# Mus musculus Asb9, Ankyrin repeat and SOCS box protein 9 [Q91ZT8]

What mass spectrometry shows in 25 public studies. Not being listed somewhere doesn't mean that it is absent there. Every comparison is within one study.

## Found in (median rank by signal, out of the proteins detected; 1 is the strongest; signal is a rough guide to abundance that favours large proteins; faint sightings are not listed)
• testis; rank 1600 of 4400 (7 studies, 800 to 6700)
• round spermatids; rank 2600 of 6100 (2 studies, 1600 to 3600)
• kidney tubules; rank 2800 of 6100 (2 studies, 2700 to 2900)
• kidney; rank 3300 of 6700 (11 studies, middle half 3000 to 3900)
• spermatogonia; rank 3700 of 7300 (1 study)
• spermatocytes; rank 4800 of 7000 (1 study)

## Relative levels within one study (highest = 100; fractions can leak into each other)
• kidney 100, liver 16, brain 12

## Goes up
• round spermatids vs late diplotene spermatocytes [sorted male germ cells from mouse testis]: 22-fold (n=3)

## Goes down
• human aromatase overexpression (AROM+) vs wild type [testis of 11-month-old male mice]: 2.5-fold (n=3)
• NHWD870 (4 mg/kg, 3 weeks) vs untreated [testis of six-week-old male C57 mice]: 1.7-fold (n=3)

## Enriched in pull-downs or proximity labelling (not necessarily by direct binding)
• anti-ASB9 pull-down in wild type vs Asb9 knockout [anti-ASB9 pull-downs from mouse testis]: quantified only in wild type (n=2)

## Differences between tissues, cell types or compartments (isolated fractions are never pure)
• kidney vs brain [Mus musculus]: 8-fold higher (n=2)
• kidney vs liver, ZT4 [Mus musculus nuclear extract]: quantified only in Kidney ZT4 (n=3)
• kidney vs liver, ZT10 [Mus musculus nuclear extract]: quantified only in Kidney ZT10 (n=3)